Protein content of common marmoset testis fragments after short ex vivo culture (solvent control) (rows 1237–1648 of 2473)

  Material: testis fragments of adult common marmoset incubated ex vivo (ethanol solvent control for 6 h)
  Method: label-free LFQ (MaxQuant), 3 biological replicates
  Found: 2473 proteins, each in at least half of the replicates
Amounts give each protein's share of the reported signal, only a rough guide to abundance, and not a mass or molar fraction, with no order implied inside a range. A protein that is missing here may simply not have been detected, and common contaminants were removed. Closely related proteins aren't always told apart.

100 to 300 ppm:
  BCLAF1 Bcl-2-associated transcription factor 1 isoform 1
  DDX42 RNA helicase
  PHPT1 14 kDa phosphohistidine phosphatase
  RSU1 Ras suppressor protein 1
  SEMA7A Semaphorin 7A (John Milton Hagen blood group)
  TIMM13 Mitochondrial import inner membrane translocase subunit

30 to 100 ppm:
  A0A2R8MIN6 Sorting nexin
  A0A8I3W4I1 Cell cycle control protein 50A
  A0A8I3WL15 LSM7 homolog, U6 small nuclear RNA and mRNA degradation associated
  A0A8I3XFC4 Uncharacterized protein
  ABCE1 ATP binding cassette subfamily E member 1
  ABHD14B Putative protein-lysine deacylase ABHD14B
  ABP1 Amine oxidase
  ACAD9 Acyl-CoA dehydrogenase family member 9
  ACADM Medium-chain specific acyl-CoA dehydrogenase, mitochondrial
  ACRV1 Acrosomal vesicle protein 1
  ACSL3 long-chain-fatty-acid--CoA ligase
  ACSS3 Acyl-CoA synthetase short-chain family member 3, mitochondrial
  ACTL7B Actin-like protein 7B
  ACY1 N-acyl-aliphatic-L-amino acid amidohydrolase
  ACYP1 Acylphosphatase
  ACYP2 Acylphosphatase
  ADAD2 Adenosine deaminase domain containing 2
  ADH1C alcohol dehydrogenase
  ADK Adenosine kinase
  ADRM1 Proteasomal ubiquitin receptor ADRM1
  AFG3L2 AFG3 like matrix AAA peptidase subunit 2
  AGK Acylglycerol kinase, mitochondrial
  AGPAT3 1-acyl-sn-glycerol-3-phosphate acyltransferase gamma
  AGPAT5 1-acylglycerol-3-phosphate O-acyltransferase 5
  AK1 Adenylate kinase isoenzyme 1
  ALDH1A2 Retinal dehydrogenase 2
  ALDH4A1 Multifunctional fusion protein
  AMBP Protein AMBP
  ANKFY1 Ankyrin repeat and FYVE domain-containing protein 1 isoform 1
  ANP32A Acidic leucine-rich nuclear phosphoprotein 32 family member
  AP1M1 AP-1 complex subunit mu-1
  APOA4 Apolipoprotein A-IV
  ARHGAP17 Rho GTPase-activating protein 17 isoform 2
  ARHGEF7 Rho guanine nucleotide exchange factor 7
  ARIH1 RBR-type E3 ubiquitin transferase
  ARL1 ADP ribosylation factor like GTPase 1
  ARPC1A Actin-related protein 2/3 complex subunit
  ARSB Arylsulfatase B isoform 1
  ASAH1 ceramidase
  ATG3 Ubiquitin-like-conjugating enzyme ATG3
  ATP5MF ATP synthase subunit f, mitochondrial
  ATP5MG ATP synthase subunit
  ATP6V0D1 V-type proton ATPase subunit
  ATP6V1H V-type proton ATPase subunit H
  ATPIF1 ATPase inhibitor, mitochondrial
  ATXN2L Ataxin-2-like protein isoform A
  BCAP29 B-cell receptor-associated protein
  BDH1 D-beta-hydroxybutyrate dehydrogenase, mitochondrial
  BOLA2B BolA-like protein 2
  C15orf48 Normal mucosa of esophagus-specific gene 1 protein
  C6orf211 Sugar phosphate phosphatase
  C9 Complement C9
  CADM1 Cell adhesion molecule 1
  CAPRIN1 Caprin-1 isoform 2
  CAST Calpastatin
  CAT Catalase
  CBX5 Chromobox 5
  CCAR1 Cell division cycle and apoptosis regulator 1
  CCDC104 Cilia- and flagella-associated protein 36
  CCDC47 PAT complex subunit CCDC47
  CCDC6 Coiled-coil domain-containing protein 6
  CD163 CD163 molecule
  CDC5L Cell division cycle 5 like
  CDH2 Cadherin-2
  CDS2 Phosphatidate cytidylyltransferase
  CDV3 CDV3 homolog
  CELF1 CUGBP Elav-like family member 1
  CFL2 Cofilin-2
  CHCHD3 Coiled-coil-helix-coiled-coil-helix domain-containing protein 3, mitochondrial
  CHCHD4 CHCH domain-containing protein
  CHD4 DNA helicase
  CHORDC1 Cysteine and histidine-rich domain-containing protein 1
  CHTOP Chromatin target of PRMT1
  CLIC1 Chloride intracellular channel protein
  CLINT1 Clathrin interactor 1
  CLYBL Citramalyl-CoA lyase
  CNDP2 Cytosolic non-specific dipeptidase
  CNP 2,3-cyclic-nucleotide 3-phosphodiesterase
  COA3 Cytochrome c oxidase assembly factor 3
  COPG2 Coatomer subunit gamma
  COPS5 COP9 signalosome complex subunit 5
  COPS7B COP9 signalosome complex subunit 7b
  COPS9 COP9 signalosome complex subunit 9
  COPZ1 Coatomer subunit zeta
  COQ9 Ubiquinone biosynthesis protein
  COX6A1 Cytochrome c oxidase subunit
  COX6B2 Cytochrome c oxidase subunit
  CPNE3 Copine 3
  CPSF6 Cleavage and polyadenylation specificity factor subunit 6
  CPT1A carnitine O-palmitoyltransferase
  CRIP1 Cysteine-rich protein 1
  CRIP2 Cysteine-rich protein 2
  CRKL CRK like proto-oncogene, adaptor protein
  CRLF3 Cytokine receptor-like factor 3
  CRYL1 L-gulonate 3-dehydrogenase
  CRYZ Quinone oxidoreductase
  CST3 Cystatin C
  CUTA CutA divalent cation tolerance homolog
  CYB5R1 NADH-cytochrome b5 reductase
  CYP17A1 Cytochrome P450 17 alpha-hydroxylase
  CZIB CXXC motif containing zinc binding protein
  D2HGDH D-2-hydroxyglutarate dehydrogenase, mitochondrial
  DCAKD Dephospho-CoA kinase domain-containing protein
  DDAH2 dimethylargininase
  DDX43 RNA helicase
  DDX46 RNA helicase
  DFFA DNA fragmentation factor subunit alpha
  DNAJC13 DnaJ heat shock protein family (Hsp40) member C13
  DNPEP Aspartyl aminopeptidase
  DPT Dermatopontin
  DPY30 Dpy-30 histone methyltransferase complex regulatory subunit
  DYNLT1 Dynein light chain Tctex-type 1
  ECI1 Enoyl-CoA delta isomerase 1
  ECI2 Enoyl-CoA delta isomerase 2, mitochondrial isoform 2
  EIF1 Eukaryotic translation initiation factor 1
  EIF2S2 Eukaryotic translation initiation factor 2 subunit 2
  EIF3D Eukaryotic translation initiation factor 3 subunit D
  EIF3G Eukaryotic translation initiation factor 3 subunit G
  EIF3H Eukaryotic translation initiation factor 3 subunit H
  EIF3J Eukaryotic translation initiation factor 3 subunit J
  ELAVL2 ELAV-like protein
  EMILIN1 Elastin microfibril interfacer 1
  EML4 EMAP like 4
  ENAH Protein enabled homolog isoform b
  ENOPH1 Enolase-phosphatase E1
  ENPP1 Ectonucleotide pyrophosphatase/phosphodiesterase 1
  ESYT2 Extended synaptotagmin 2
  F7B525 Phosphoacetylglucosamine mutase
  F7FNX5 Peptidase S1 domain-containing protein
  F7I514 ABC-type antigen peptide transporter
  F7ID25 60S ribosomal protein L37a
  FABP5 Fatty acid-binding protein 5
  FAH Fumarylacetoacetase
  FAHD2A Fumarylacetoacetate hydrolase domain containing 2A
  FAM49B CYFIP related Rac1 interactor B
  FAM98A Family with sequence similarity 98 member A
  FAM98B Family with sequence similarity 98 member B
  FARSB Phenylalanine--tRNA ligase beta subunit
  FAU FAU ubiquitin like and ribosomal protein S30 fusion
  FIP1L1 Pre-mRNA 3-end-processing factor FIP1
  FKBP8 peptidylprolyl isomerase
  FN3KRP protein-ribulosamine 3-kinase
  FXR2 FMR1 autosomal homolog 2
  G3BP1 G3BP stress granule assembly factor 1
  G3BP2 G3BP stress granule assembly factor 2
  GBE1 1,4-alpha-glucan branching enzyme
  GC Vitamin D-binding protein
  GCLC Glutamate--cysteine ligase
  GCSH Glycine cleavage system H protein
  GGH folate gamma-glutamyl hydrolase
  GLRX Glutaredoxin-1
  GNAI3 Guanine nucleotide-binding protein G(i) subunit alpha-3
  GNAS Protein GNAS isoform GNASS
  GOSR2 Golgi SNAP receptor complex member 2
  GRPEL1 GrpE protein homolog
  GSTM5 Glutathione S-transferase
  H1FX H1.10 linker histone
  H2AFY2 Core histone macro-H2A
  HDAC6 histone deacetylase
  HDDC2 5-deoxynucleotidase HDDC2
  HDGF Heparin binding growth factor
  HDGFL1 HDGF like 1
  HDHD2 Haloacid dehalogenase-like hydrolase domain-containing protein 2
  HDLBP Vigilin
  HEBP1 Heme-binding protein 1
  HEXA Beta-hexosaminidase
  HEXB Beta-hexosaminidase
  IARS1 isoleucine--tRNA ligase
  IDH3B Isocitrate dehydrogenase
  IDH3G Isocitrate dehydrogenase
  IGF2R Insulin like growth factor 2 receptor
  IGSF1 Immunoglobulin superfamily member 1
  INMT Indolethylamine N-methyltransferase
  INTU ADP/ATP translocase
  IPO4 Importin-4
  ISOC2 Isochorismatase domain-containing protein 2
  IST1 IST1 homolog
  ITGA6 Integrin subunit alpha 6
  KCTD12 BTB/POZ domain-containing protein KCTD12
  KIAA1324 Endosome-lysosome associated apoptosis and autophagy regulator 1
  KIF23 Kinesin-like protein
  KIF5C Kinesin-like protein
  LANCL2 LanC-like protein 2
  LARS1 leucine--tRNA ligase
  LEMD2 LEM domain nuclear envelope protein 2
  LOC100386984 Glutathione S-transferase
  LOC100390661 Isoaspartyl peptidase/L-asparaginase
  LOC100392674 Cancer/testis antigen family 47 member B1
  LOC100408200 Prealbumin-like fold domain-containing protein
  LOC100412041 40S ribosomal protein S24
  LOC100413803 Serpin domain-containing protein
  LOC100894176 Prefoldin subunit 5 isoform alpha
  LOC103788504 Large ribosomal subunit protein eL34
  LOC118147701 Coiled-coil-helix-coiled-coil-helix domain-containing protein 2, mitochondrial
  LOC118148052 Ropporin-1A
  LRRC16A Leucine-rich repeat-containing protein 16A isoform 1
  LRRFIP2 Leucine-rich repeat flightless-interacting protein 2
  LSM14B LSM family member 14B
  LSM2 U6 snRNA-associated Sm-like protein LSm2
  LSM3 U6 snRNA-associated Sm-like protein LSm3
  LSM6 U6 snRNA-associated Sm-like protein LSm6
  LSM8 U6 snRNA-associated Sm-like protein LSm8
  LSS Terpene cyclase/mutase family member
  LUC7L3 Luc7-like protein 3
  MACF1 Microtubule-actin cross-linking factor 1 isoform a
  MAGOH Protein mago nashi homolog
  MAP2K1 Dual specificity mitogen-activated protein kinase kinase 1
  MARCHF6 Ropporin-1-like protein
  MAT2B Methionine adenosyltransferase 2 subunit beta
  MDC1 Mediator of DNA damage checkpoint protein 1
  ME3 Malic enzyme
  MESD LRP chaperone MESD
  MFAP2 Microfibril associated protein 2
  MFAP5 Microfibril associated protein 5
  MFF Mitochondrial fission factor
  MFN1 Mitofusin-1
  MOV10 RNA helicase
  MPST Sulfurtransferase
  MRC1 Mannose receptor C-type 1
  MRPS36 28S ribosomal protein S36, mitochondrial
  MRRF Mitochondrial ribosome recycling factor
  MTAP S-methyl-5-thioadenosine phosphorylase
  MTHFS 5-formyltetrahydrofolate cyclo-ligase
  MTX2 Metaxin-2
  MUT Methylmalonyl-CoA mutase, mitochondrial
  MXRA7 Matrix remodeling associated 7
  MYCBP c-Myc-binding protein
  MYL1 Myosin light chain 1/3, skeletal muscle isoform
  MYOF Myoferlin
  NAA15 N-alpha-acetyltransferase 15, NatA auxiliary subunit
  NAE1 NEDD8-activating enzyme E1 regulatory subunit
  NAGK N-acetyl-D-glucosamine kinase
  NANS N-acetylneuraminate synthase
  NARS Asparagine--tRNA ligase, cytoplasmic
  NCBP1 Nuclear cap-binding protein subunit 1
  NCSTN Nicastrin
  NDUFA4 Cytochrome c oxidase subunit NDUFA4
  NDUFA6 NADH dehydrogenase [ubiquinone] 1 alpha subcomplex subunit 6
  NDUFA7 NADH dehydrogenase [ubiquinone] 1 alpha subcomplex subunit 7
  NDUFA8 NADH dehydrogenase [ubiquinone] 1 alpha subcomplex subunit 8
  NDUFB10 NADH dehydrogenase [ubiquinone] 1 beta subcomplex subunit 10
  NDUFB4 NADH dehydrogenase [ubiquinone] 1 beta subcomplex subunit 4
  NDUFB8 NADH dehydrogenase [ubiquinone] 1 beta subcomplex subunit 8, mitochondrial
  NDUFS2 NADH dehydrogenase [ubiquinone] iron-sulfur protein 2, mitochondrial
  NEK9 non-specific serine/threonine protein kinase
  NFXL1 NF-X1-type zinc finger protein NFXL1
  NIPSNAP2 Nipsnap homolog 2
  NIPSNAP3A Nipsnap homolog 3A
  NIT1 Nitrilase homolog 1 isoform 1
  NOLC1 Nucleolar and coiled-body phosphoprotein 1
  NPLOC4 NPL4 homolog, ubiquitin recognition factor
  NT5C3A 5-nucleotidase
  NUDCD3 NudC domain-containing protein 3
  NUP62 Nuclear pore glycoprotein p62
  OBP2B Lipocalin/cytosolic fatty-acid binding domain-containing protein
  OCRL phosphoinositide 5-phosphatase
  ODF2 Outer dense fiber protein 2
  OLA1 Obg-like ATPase 1
  OSBP Oxysterol-binding protein
  OSTF1 Osteoclast-stimulating factor 1
  OXSR1 Serine/threonine-protein kinase OSR1
  PABPN1 Poly(A) binding protein nuclear 1
  PAPSS1 3-phosphoadenosine 5-phosphosulfate synthase 1
  PBK PDZ binding kinase
  PC Pyruvate carboxylase
  PCBD1 Pterin-4-alpha-carbinolamine dehydratase
  PCNP PEST proteolytic signal-containing nuclear protein
  PCYOX1 Prenylcysteine oxidase 1
  PDAP1 28 kDa heat-and acid-stable phosphoprotein
  PDCD4 Programmed cell death protein 4
  PDE6D Retinal rod rhodopsin-sensitive cGMP 3,5-cyclic phosphodiesterase subunit delta
  PDHA2 Pyruvate dehydrogenase E1 component subunit alpha
  PELP1 Proline-, glutamic acid- and leucine-rich protein 1
  PEX14 Peroxisomal membrane protein PEX14
  PFDN1 Prefoldin subunit 1
  PLPBP Pyridoxal phosphate homeostasis protein
  PMM2 Phosphomannomutase
  PNN Pinin
  PNPT1 polyribonucleotide nucleotidyltransferase
  POFUT1 GDP-fucose protein O-fucosyltransferase 1
  PPA2 inorganic diphosphatase
  PPIL1 Peptidyl-prolyl cis-trans isomerase
  PPP1CC Serine/threonine-protein phosphatase
  PPP1R12A Protein phosphatase 1 regulatory subunit
  PPP1R7 Protein phosphatase 1 regulatory subunit 7
  PPP2R2A Serine/threonine-protein phosphatase 2A 55 kDa regulatory subunit B
  PPP3CC Serine/threonine-protein phosphatase
  PPP6C Serine/threonine-protein phosphatase
  prnd Doppel protein Dpl
  PRPF40A Pre-mRNA processing factor 40 homolog A
  PSMD8 26S proteasome non-ATPase regulatory subunit 8
  PSMD9 26S proteasome non-ATPase regulatory subunit 9
  RAB18 Ras-related protein Rab-18
  RAB1B small monomeric GTPase
  RAB21 Ras-related protein Rab-21
  RAB3GAP2 Rab3 GTPase-activating protein non-catalytic subunit
  RABEP1 Rabaptin, RAB GTPase binding effector protein 1
  RABGAP1 Rab GTPase-activating protein 1
  RAD23A UV excision repair protein RAD23
  RALB Ras-related protein Ral-B
  RANGAP1 Ran GTPase-activating protein 1
  RBBP7 Histone-binding protein RBBP7
  RBM39 RNA-binding protein 39 isoform b
  RBM4 RNA binding motif protein 4
  RCC2 Regulator of chromosome condensation 2
  RDH11 NADP-retinol dehydrogenase
  REXO5 RNA exonuclease 5
  RNF114 E3 ubiquitin-protein ligase RNF114
  RNPS1 RNA-binding protein with serine-rich domain 1
  RPA1 Replication protein A subunit
  RPA2 Replication factor A protein 2
  RPL13A Large ribosomal subunit protein uL13
  RPL18A 60S ribosomal protein L18a
  RPL28 Large ribosomal subunit protein eL28
  RPL9 Large ribosomal subunit protein uL6
  RPS23 Small ribosomal subunit protein uS12
  RPS26 40S ribosomal protein S26
  RPS28 Small ribosomal subunit protein eS28
  RRM1 Ribonucleoside-diphosphate reductase
  RTN4 Reticulon
  SAR1A GTP-binding protein SAR1a
  SCAMP1 Secretory carrier-associated membrane protein
  SCPEP1 Carboxypeptidase
  SCRN2 Secernin-2
  SDF2L1 Stromal cell derived factor 2 like 1
  SEL1L Protein sel-1 homolog 1 isoform 1
  SEPT11 Septin
  SERBP1 Hyaluronan/mRNA-binding protein domain-containing protein
  SF3B4 Splicing factor 3B subunit 4
  SIAE Sialic acid acetylesterase
  SLC25A11 Mitochondrial 2-oxoglutarate/malate carrier protein
  SMARCA5 SWI/SNF-related matrix-associated actin-dependent regulator of chromatin subfamily A member 5
  SMC1B Structural maintenance of chromosomes protein
  SMU1 WD40 repeat-containing protein SMU1
  SNRNP40 U5 small nuclear ribonucleoprotein 40 kDa protein
  SNRPA U1 small nuclear ribonucleoprotein A
  SNRPA1 U2A/phosphoprotein 32 family A C-terminal domain-containing protein
  SNRPC U1 small nuclear ribonucleoprotein C
  SNRPE Small nuclear ribonucleoprotein E
  SNRPF Sm protein F
  SNX1 Sorting nexin-1
  SNX3 Sorting nexin-3
  SOD3 Superoxide dismutase
  SON SON DNA-binding protein isoform F (Predicted)
  SPAG9 C-Jun-amino-terminal kinase-interacting protein 4 isoform 3
  SRC Tyrosine-protein kinase
  STK10 non-specific serine/threonine protein kinase
  STX12 Syntaxin 12
  STXBP2 Syntaxin-binding protein 2
  SUMF2 Sulfatase modifying factor 2
  SUN1 SUN domain-containing protein 1 isoform a
  SURF4 Surfeit locus protein 4
  SYCE1L Synaptonemal complex central element protein 1 like
  SYCP3 XLR/SYCP3/FAM9 domain-containing protein
  SYNE3 Spectrin repeat containing nuclear envelope family member 3
  TBC1D13 TBC1 domain family member 13
  TDRD1 Tudor domain containing 1
  TEX12 Testis expressed 12
  TFAM Transcription factor A, mitochondrial
  TFRC Transferrin receptor protein 1
  TGFBI Transforming growth factor beta induced
  THNSL2 Threonine synthase-like 2
  TIMM44 Mitochondrial import inner membrane translocase subunit TIM44
  TIMM8A Mitochondrial import inner membrane translocase subunit
  TJP2 Tight junction protein 2
  TKTL1 transketolase
  TM9SF2 Transmembrane 9 superfamily member
  TM9SF3 Transmembrane 9 superfamily member
  TM9SF4 Transmembrane 9 superfamily member
  TMED4 Transmembrane emp24 domain-containing protein 4
  TMEM38B Transmembrane protein 38B
  TMOD3 Tropomodulin 3
  TMPO Thymopoietin isoform beta
  TMSB15B Thymosin beta
  TMX1 Thioredoxin related transmembrane protein 1
  TMX2 Thioredoxin-related transmembrane protein 2
  TMX4 Thioredoxin related transmembrane protein 4
  TNP2 Nuclear transition protein 2
  TNPO2 Transportin-2 isoform 2
  TOLLIP Toll-interacting protein
  TOMM22 Mitochondrial import receptor subunit TOM22 homolog
  TOMM40 Mitochondrial import receptor subunit TOM40 homolog
  TOP1 DNA topoisomerase I
  TRIM36 RING-type E3 ubiquitin transferase
  TRIP10 Cdc42-interacting protein 4
  TSG101 Tumor susceptibility 101
  TUBG1 Tubulin gamma chain
  TXLNA Alpha-taxilin
  TXNDC12 Thioredoxin domain-containing protein 12
  TXNDC17 Thioredoxin domain-containing protein 17
  TXNRD2 thioredoxin-disulfide reductase
  UBA6 E1 ubiquitin-activating enzyme
  UBE2D2 Ubiquitin-conjugating enzyme E2 D2
  UBE2L3 E2 ubiquitin-conjugating enzyme
  UBE2O Ubiquitin-conjugating enzyme E2 O
  UFD1 Ubiquitin fusion degradation protein 1 homolog isoform A
  UQCRFS1 Cytochrome b-c1 complex subunit Rieske, mitochondrial
  UTRN Utrophin
  VBP1 Prefoldin subunit 3
  VTA1 Vesicle trafficking 1
  VTN Vitronectin
  WDR12 Ribosome biogenesis protein WDR12
  WDR18 WD repeat-containing protein 18
  WIPI2 WD repeat domain phosphoinositide-interacting protein 2
  YLPM1 YLP motif-containing protein 1
  ZFR Zinc finger RNA-binding protein